== Cation channel sperm-associated auxiliary subunit zeta (Catsperz), Mus musculus [Q9CQP8] ==

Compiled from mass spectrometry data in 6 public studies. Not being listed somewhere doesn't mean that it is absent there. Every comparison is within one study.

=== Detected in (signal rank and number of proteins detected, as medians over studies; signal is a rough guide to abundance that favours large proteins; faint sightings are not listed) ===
  sperm [rank 1100 of 4200 (3 studies, 1100 to 2000)]
  testis [rank 4600 of 9500 (2 studies, 4000 to 5100)]

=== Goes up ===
  sorted male germ cells from mouse testis; round spermatids vs late diplotene spermatocytes: 3x (n=3)